# A0A8V1A7Z6 Hypoxia up-regulated 1, Gallus gallus

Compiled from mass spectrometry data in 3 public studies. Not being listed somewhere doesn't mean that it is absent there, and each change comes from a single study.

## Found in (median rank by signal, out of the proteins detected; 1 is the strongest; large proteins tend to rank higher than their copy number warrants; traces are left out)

  embryonic fibroblasts; rank 200 of 2300 (1 study)
  brain; rank 990 of 6300 (1 study)
  liver; rank 1600 of 5300 (1 study)